Title: act – Actin in Ixodes ricinus [Q5CAR2]

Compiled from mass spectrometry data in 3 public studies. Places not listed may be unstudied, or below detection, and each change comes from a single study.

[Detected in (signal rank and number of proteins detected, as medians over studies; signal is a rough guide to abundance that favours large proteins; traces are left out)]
- midgut — rank 3 of 930 (2 studies, 1 to 5)
- hemocytes — rank 28 of 220 (1 study)

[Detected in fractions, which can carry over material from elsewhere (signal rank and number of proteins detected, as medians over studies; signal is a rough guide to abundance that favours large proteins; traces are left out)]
- hemolymph plasma, blood plasma — rank 34 of 310 (1 study)

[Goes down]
- 4 days after detachment vs unfed, in midgut of adult female Ixodes ricinus ticks: 1.9× (n=3)
- 6 days after detachment vs unfed, in midgut of adult female Ixodes ricinus ticks: 1.9× (n=3)